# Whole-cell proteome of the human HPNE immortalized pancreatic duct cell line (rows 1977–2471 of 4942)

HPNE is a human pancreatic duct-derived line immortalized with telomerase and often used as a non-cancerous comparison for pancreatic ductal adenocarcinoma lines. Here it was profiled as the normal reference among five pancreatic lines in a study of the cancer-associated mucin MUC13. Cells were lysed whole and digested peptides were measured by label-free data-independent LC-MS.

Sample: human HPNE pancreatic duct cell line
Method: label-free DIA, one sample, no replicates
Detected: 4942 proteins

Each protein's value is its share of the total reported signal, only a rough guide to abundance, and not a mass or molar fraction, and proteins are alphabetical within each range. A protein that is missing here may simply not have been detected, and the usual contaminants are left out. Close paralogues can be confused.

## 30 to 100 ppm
AAMP
ABCF3
ABHD11
ACAA1
ACP6
ADD1
ADISSP
AGFG1
AKR7A2
AKT1
ALDH16A1
ANKLE2
ANXA3
APOBEC3C
ARF5
ATAD1
ATP5F1E
ATP6V0A1
ATP6V1G1
ATP6V1H
AURKB
B4GALT1
BIN1
CAPG
CASP8
CBFB
CCDC25
CD46
CDC123
CDC16
CIP2A
CISD1
CISD2
CLPP
CLPTM1
CMAS
CMBL
CMTR1
COL5A1
COPS7A
COX7C
CPSF2
CSTF2T
CTDP1
CTSZ
CYP51A1
DARS2
DCHS1
DCTPP1
DDX20
DHX16
DNAJC11
DNTTIP2
DRG2
EBP
ECE1
EMC2
ENG
ERBIN
EXOC2
EXOC3
EXOSC7
FAF1
FAHD1
FAM98B
FASTKD2
FDXR
FGF2
FIS1
FKBP8
FNDC3B
GAK
GHITM
GNS
GPAT3
GPX4
GTF2F1
GYG1
H1-10
H1-3
HECTD1
HMBS
HMGA1
HMGN1
HSDL2
HTATIP2
IER3IP1
IFIT5
IMP3
IMPDH1
IPO8
IQGAP3
IRF2BP2
IRGQ
JAGN1
KEAP1
KLC2
KRAS
LACTB
LAMTOR2
LARP4
LSM3
LSM7
MAP2K2
MAPRE2
MAVS
MCMBP
MID1
MLKL
MON2
MOV10
MPST
MRPL1
MRPL19
MRPL3
MRPL44
MRPS23
MRPS34
MRPS5
MRPS7
MTOR
MYCBP
MYH14
MYO1D
NAA25
NCOA5
NDUFA2
NDUFA3
NDUFA8
NDUFB11
NDUFS7
NENF
NIBAN1
NKRF
NLN
NOSIP
NRP2
NT5DC2
NUP160
NUP88
NXF1
OAS3
OGFOD1
OSBPL9
PARP4
PBDC1
PCNP
PDE12
PDS5B
PDXK
PELO
PHLDB1
PKN2
PLCB3
PMVK
POLR1A
POLR1C
POLR1E
PPFIBP1
PPIE
PPP2CA
PRKRA
PSMG2
PTGR1
PTK2
PTPRK
QDPR
QSOX2
RAB18
RAB3B
RABGAP1
RABGGTB
RASA1
RB1
RELA
RMDN1
RNF40
RNMT
RRP7A
RTCA
SCO1
SDAD1
SDCBP
SDHB
SEC16A
SETD3
SGPL1
SH3D19
SIGMAR1
SIN3A
SLC25A10
SLC35B2
SLC38A2
SLC39A14
SLC7A1
SMARCA4
SMPD4
SNX27
SNX9
SPART
SPTLC2
SSR3
STAT6
STEAP1
STK10
SUN1
SUN2
TACO1
TBC1D15
TBCE
TOR1AIP2
TOR1B
TRIP11
TRPV2
TSG101
TSNAX
TTC1
TYMS
UBA3
UBAC2
UBE2O
UFD1
UQCRQ
USP39
VAC14
WASHC2A
WDFY1
WDR44
WDR46
WDR75
WLS
XPO5
YTHDF2
ZNF622
ZRANB2

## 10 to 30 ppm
ABI1
ACOT1
ACSF2
ADAM10
ADD3
ADI1
ADNP
ADPGK
AFG2A
AGL
ALG5
ANP32E
AP3S1
APPL1
AQR
ARFGEF2
ARHGAP17
ARID1A
ARIH1
ATP2C1
ATP6AP1
BAIAP2L1
BCAP29
BCAT1
BICD2
BPNT2
BRCC3
BRD4
CARM1
CAV2
CCDC50
CDC23
CDC27
CDK2
CHD1
CHMP2B
CHTOP
CIAO2B
CIRBP
CKS2
CLPTM1L
CNPY3
COA3
COASY
COX17
CPT2
CRELD2
CRNKL1
DCUN1D1
DCUN1D5
DCXR
DDAH1
DDX50
DDX52
DHRS7
DLG1
DNAAF5
DNAJA3
DNAJC2
DPEP1
DRAP1
DTD1
DUSP3
EEFSEC
EMC3
EPPK1
EPS15
ETHE1
EXOSC4
FADS1
FAM91A1
FAP
FBP1
FHOD1
FKBP11
FN3KRP
FNTA
FRG1
FSTL1
FTO
GATAD2A
GBP2
GFM2
GFPT2
GMDS
GNA13
GNB4
GNG10
GOLPH3
GSDMD
GSK3A
GTF3C5
GYS1
HCCS
HEBP1
HIP1R
HSD17B11
HSP90AB4P
HSPA4L
HSPB8
IL13RA2
ILKAP
IPO11
ISOC1
ITGA2
ITGA4
KDM1A
KIF11
KIF3A
LARP7
LARS2
LEMD2
LGALS8
LIMS4
LIN7C
LRRC40
LSG1
LYRM7
LZIC
MAGEA1
MAK16
MAP7D1
MEMO1
MFAP1
MIA3
MME
MORF4L1
MRC2
MRPL37
MRPL38
MRPL45
MRPS25
MSTO1
MTA1
MXRA7
NADK2
NDUFB3
NDUFB9
NDUFS6
NEU1
NEXN
NFIC
NIPSNAP3A
NIT1
NOB1
NOL10
NPM3
NUBP1
NUFIP2
NUP43
NUP58
OGA
OPTN
OSBPL8
OXA1L
PARN
PARP14
PBXIP1
PDPR
PEX14
PFDN4
PHF6
PIGS
PIGT
PIN4
PIP4K2C
PODXL
POLD1
PPAN
PPIL4
PPP1R2
PPWD1
PRKACA
PRKCA
PRP4K
PRRC1
PRRC2A
PSMB9
PSMF1
PSMG1
PSPH
PTP4A2
PTPN12
PTPN23
PTRHD1
QKI
RAD23A
RAP2B
RBM22
RBM27
RBM34
RELCH
RFC4
RGS10
RHOG
RIF1
RING1
RNF20
RRAS
SAR1B
SCAMP1
SCD
SCYL1
SDF2L1
SEC62
SEPHS1
SEPTIN8
SH3GLB2
SLC16A1
SLC25A12
SLC25A22
SLC25A4
SMAP
SPECC1L
SPG21
SRXN1
STX4
STX7
TATDN1
TBL1XR1
THOC1
TIMM8B
TKFC
TM9SF4
TNS3
TOR1A
TP53I3
TPP1
TRAM1
TRAM2
TRIM16
TRMT6
TUBGCP2
TXN2
TXNL4A
TYMP
UACA
UAP1L1
UBA5
UBAP2
UBE2G2
UBE2S
UBE3C
UBR7
UFC1
UTP18
VAMP7
VPS26B
VPS28
VPS45
VPS4A
WDR26
WNK1
XAB2
XRCC1
YIF1B
ZC3H18
ZFPL1
ZNF207
ZNF638